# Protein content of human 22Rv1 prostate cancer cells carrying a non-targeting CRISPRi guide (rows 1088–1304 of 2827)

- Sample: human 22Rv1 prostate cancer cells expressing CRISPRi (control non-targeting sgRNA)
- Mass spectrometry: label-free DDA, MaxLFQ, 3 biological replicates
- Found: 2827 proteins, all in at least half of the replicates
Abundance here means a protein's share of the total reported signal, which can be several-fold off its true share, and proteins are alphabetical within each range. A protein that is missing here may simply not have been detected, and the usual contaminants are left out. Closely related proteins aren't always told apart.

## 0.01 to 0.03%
gene,description
ABCF2,ATP-binding cassette sub-family F member 2
ACADS,"Short-chain specific acyl-CoA dehydrogenase, mitochondrial"
ACADSB,"Short/branched chain specific acyl-CoA dehydrogenase, mitochondrial"
ACAT2,"Acetyl-CoA acetyltransferase, cytosolic"
ACY1,Aminoacylase-1
ADIRF,Adipogenesis regulatory factor
AFG3L2,Mitochondrial inner membrane m-AAA protease component AFG3L2
AGK,"Acylglycerol kinase, mitochondrial"
AKR1A1,Aldo-keto reductase family 1 member A1
ANXA7,Annexin A7
AP1G1,AP-1 complex subunit gamma-1
AP1S1,AP-1 complex subunit sigma-1A
AP2B1,AP-2 complex subunit beta
ARPC2,Actin-related protein 2/3 complex subunit 2
ASH2L,Set1/Ash2 histone methyltransferase complex subunit ASH2
ATP1B1,Sodium/potassium-transporting ATPase subunit beta-1
BUB3,Mitotic checkpoint protein BUB3
CARS1,"Cysteine--tRNA ligase, cytoplasmic"
CD44,CD44 antigen
CDC5L,Cell division cycle 5-like protein
CDK2,Cyclin-dependent kinase 2
CFL2,Cofilin-2
CHCHD2P9,"Putative coiled-coil-helix-coiled-coil-helix domain-containing protein CHCHD2P9, mitochondrial"
CHCHD3,MICOS complex subunit MIC19
CHMP4B,Charged multivesicular body protein 4b
CHORDC1,Cysteine and histidine-rich domain-containing protein 1
CKS1B,Cyclin-dependent kinases regulatory subunit 1
CMBL,Carboxymethylenebutenolidase homolog
CNOT1,CCR4-NOT transcription complex subunit 1
COPE,Coatomer subunit epsilon
COPS8,COP9 signalosome complex subunit 8
CPNE3,Copine-3
CPSF7,Cleavage and polyadenylation specificity factor subunit 7
CTNNBL1,Beta-catenin-like protein 1
CUL4A,Cullin-4A
DBT,"Lipoamide acyltransferase component of branched-chain alpha-keto acid dehydrogenase complex, mitochondrial"
DDX24,ATP-dependent RNA helicase DDX24
DNAJA3,"DnaJ homolog subfamily A member 3, mitochondrial"
DPP3,Dipeptidyl peptidase 3
DPY30,Protein dpy-30 homolog
DSG2,Desmoglein-2
EIF2A,Eukaryotic translation initiation factor 2A
EIF3D,Eukaryotic translation initiation factor 3 subunit D
EIF3K,Eukaryotic translation initiation factor 3 subunit K
EIF5,Eukaryotic translation initiation factor 5
EPHX2,Bifunctional epoxide hydrolase 2
ERGIC1,Endoplasmic reticulum-Golgi intermediate compartment protein 1
ERO1A,ERO1-like protein alpha
EXOSC6,Exosome complex component MTR3
FARSA,Phenylalanine--tRNA ligase alpha subunit
FECH,"Ferrochelatase, mitochondrial"
FLOT2,Flotillin-2
FTO,Alpha-ketoglutarate-dependent dioxygenase FTO
GAA,Lysosomal alpha-glucosidase
GLRX3,Glutaredoxin-3
GLS,"Glutaminase kidney isoform, mitochondrial"
GNAI2,Guanine nucleotide-binding protein G(i) subunit alpha-2
GNL1,Guanine nucleotide-binding protein-like 1
GNL3,Guanine nucleotide-binding protein-like 3
GNPNAT1,Glucosamine 6-phosphate N-acetyltransferase
GPKOW,G-patch domain and KOW motifs-containing protein
GPS1,COP9 signalosome complex subunit 1
GRB2,Growth factor receptor-bound protein 2
HARS1,"Histidine--tRNA ligase, cytoplasmic"
HDHD5,Haloacid dehalogenase-like hydrolase domain-containing 5
HIBADH,"3-hydroxyisobutyrate dehydrogenase, mitochondrial"
HMGN2,Non-histone chromosomal protein HMG-17
HNRNPLL,Heterogeneous nuclear ribonucleoprotein L-like
HSD17B12,Very-long-chain 3-oxoacyl-CoA reductase
IAH1,Isoamyl acetate-hydrolyzing esterase 1 homolog
ILKAP,Integrin-linked kinase-associated serine/threonine phosphatase 2C
IPO7,Importin-7
IQGAP1,Ras GTPase-activating-like protein IQGAP1
ISOC1,Isochorismatase domain-containing protein 1
JUP,Junction plakoglobin
KPNA6,Importin subunit alpha-7
KTN1,Kinectin
LARS1,"Leucine--tRNA ligase, cytoplasmic"
LETM1,Mitochondrial proton/calcium exchanger protein
LSM3,U6 snRNA-associated Sm-like protein LSm3
MAN2B1,Lysosomal alpha-mannosidase
MAOA,Amine oxidase [flavin-containing] A
MAP7,Ensconsin
MAPK14,Mitogen-activated protein kinase 14
MARS1,"Methionine--tRNA ligase, cytoplasmic"
MARS2,"Methionine--tRNA ligase, mitochondrial"
MB,Myoglobin
MBNL1,Muscleblind-like protein 1
METTL26,Methyltransferase-like 26
MIX23,Protein MIX23
MOB1A,MOB kinase activator 1A
MPI,Mannose-6-phosphate isomerase
MRPL11,Large ribosomal subunit protein uL11m
MRPS31,Small ribosomal subunit protein mS31
MRTO4,mRNA turnover protein 4 homolog
MTDH,Protein LYRIC
MTX2,Metaxin-2
MUC13,Mucin-13
NAA50,N-alpha-acetyltransferase 50
NDUFB10,NADH dehydrogenase [ubiquinone] 1 beta subcomplex subunit 10
NDUFB5,"NADH dehydrogenase [ubiquinone] 1 beta subcomplex subunit 5, mitochondrial"
NOC2L,Nucleolar complex protein 2 homolog
NOL6,Nucleolar protein 6
NT5C,"5'(3')-deoxyribonucleotidase, cytosolic type"
NUDCD1,NudC domain-containing protein 1
NUDT5,ADP-sugar pyrophosphatase
NUDT9,"ADP-ribose pyrophosphatase, mitochondrial"
NUP155,Nuclear pore complex protein Nup155
NUP35,Nucleoporin NUP35
NUP93,Nuclear pore complex protein Nup93
PABPC4,Polyadenylate-binding protein 4
PABPN1,Polyadenylate-binding protein 2
PCSK1N,ProSAAS
PDHB,"Pyruvate dehydrogenase E1 component subunit beta, mitochondrial"
PDHX,"Pyruvate dehydrogenase protein X component, mitochondrial"
PDXDC1,Pyridoxal-dependent decarboxylase domain-containing protein 1
PFAS,Phosphoribosylformylglycinamidine synthase
PGP,Glycerol-3-phosphate phosphatase
PGRMC2,Membrane-associated progesterone receptor component 2
PHF5A,PHD finger-like domain-containing protein 5A
PHPT1,14 kDa phosphohistidine phosphatase
PLEC,Plectin
PMPCB,Mitochondrial-processing peptidase subunit beta
PMVK,Phosphomevalonate kinase
PNN,Pinin
PNPT1,"Polyribonucleotide nucleotidyltransferase 1, mitochondrial"
POLR1C,DNA-directed RNA polymerases I and III subunit RPAC1
POLR1G,DNA-directed RNA polymerase I subunit RPA34
PPAT,Amidophosphoribosyltransferase
PPP2CA,Serine/threonine-protein phosphatase 2A catalytic subunit alpha isoform
PPP3CA,Protein phosphatase 3 catalytic subunit alpha
PRCP,Lysosomal Pro-X carboxypeptidase
PREP,Prolyl endopeptidase
PRKAR2A,cAMP-dependent protein kinase type II-alpha regulatory subunit
PRMT1,Protein arginine N-methyltransferase 1
PRPF40A,Pre-mRNA-processing factor 40 homolog A
PRRC2C,Protein PRRC2C
PSAT1,Phosphoserine aminotransferase
PSMB2,Proteasome subunit beta type-2
PSMD8,26S proteasome non-ATPase regulatory subunit 8
PSMD9,26S proteasome non-ATPase regulatory subunit 9
PSME2,Proteasome activator complex subunit 2
RAB3A,Ras-related protein Rab-3A
RAP1A,Ras-related protein Rap-1A
RBM25,RNA-binding protein 25
RDX,Radixin
REEP5,Receptor expression-enhancing protein 5
RFC3,Replication factor C subunit 3
RPF2,Ribosome production factor 2 homolog
RPS27L,Ribosomal protein eS27-like
SAR1A,Small COPII coat GTPase SAR1A
SART1,U4/U6.U5 tri-snRNP-associated protein 1
SART3,"Spliceosome associated factor 3, U4/U6 recycling protein"
SEC22B,Vesicle-trafficking protein SEC22b
SERPINB6,Serpin B6
SF1,Splicing factor 1
SF3B5,Splicing factor 3B subunit 5
SH3BGRL3,SH3 domain-binding glutamic acid-rich-like protein 3
SHMT1,"Serine hydroxymethyltransferase, cytosolic"
SMARCA2,SWI/SNF-related matrix-associated actin-dependent regulator of chromatin subfamily A member 2
SMC4,Structural maintenance of chromosomes protein 4
SNX2,Sorting nexin-2
SPTAN1,"Spectrin alpha chain, non-erythrocytic 1"
SRPRA,Signal recognition particle receptor subunit alpha
SRPRB,Signal recognition particle receptor subunit beta
SRRM1,Serine/arginine repetitive matrix protein 1
SRSF10,Serine/arginine-rich splicing factor 10
STOML2,"Stomatin-like protein 2, mitochondrial"
STRN3,Striatin-3
SUN1,SUN domain-containing protein 1
SUOX,"Sulfite oxidase, mitochondrial"
TACO1,Translational activator of cytochrome c oxidase 1
TBCB,Tubulin-folding cofactor B
TCEA1,Transcription elongation factor A protein 1
THOC1,THO complex subunit 1
THOP1,Thimet oligopeptidase
TIMM44,Mitochondrial import inner membrane translocase subunit TIM44
TM9SF3,Transmembrane 9 superfamily member 3
TMED2,Transmembrane emp24 domain-containing protein 2
TMED5,Transmembrane emp24 domain-containing protein 5
TMEM33,Transmembrane protein 33
TOR1AIP1,Torsin-1A-interacting protein 1
TPD52L2,Tumor protein D54
TRAPPC3,Trafficking protein particle complex subunit 3
TSTD1,Thiosulfate:glutathione sulfurtransferase
TUBB6,Tubulin beta-6 chain
UBXN1,UBX domain-containing protein 1
UCK2,Uridine-cytidine kinase 2
UMPS,Uridine 5'-monophosphate synthase
UNC119B,Protein unc-119 homolog B
UROD,Uroporphyrinogen decarboxylase
USP10,Ubiquitin carboxyl-terminal hydrolase 10
VASP,Vasodilator-stimulated phosphoprotein
WDR5,WD repeat-containing protein 5
WDR77,Methylosome protein WDR77
ZBTB10,Zinc finger and BTB domain-containing protein 10

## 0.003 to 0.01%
symbol,name
BRIX1,Ribosome biogenesis protein BRX1 homolog
CAMK2D,Calcium/calmodulin-dependent protein kinase type II subunit delta
CD2AP,CD2-associated protein
CTNNA2,Catenin alpha-2
DIS3,Exosome complex exonuclease RRP44
EIF3H,Eukaryotic translation initiation factor 3 subunit H
FLNA,Filamin-A
GUSB,Beta-glucuronidase
ITPA,Inosine triphosphate pyrophosphatase
MT-ATP8,ATP synthase F(0) complex subunit 8
NANS,N-acetylneuraminate-9-phosphate synthase
NRDC,Nardilysin
PDE12,"2',5'-phosphodiesterase 12"
PRPF31,U4/U6 small nuclear ribonucleoprotein Prp31
RBBP9,Serine hydrolase RBBP9
SAMM50,Sorting and assembly machinery component 50 homolog
SF3B6,Splicing factor 3B subunit 6
STOM,Stomatin
THOC3,THO complex subunit 3
TOP2A,DNA topoisomerase 2-alpha
UBA2,SUMO-activating enzyme subunit 2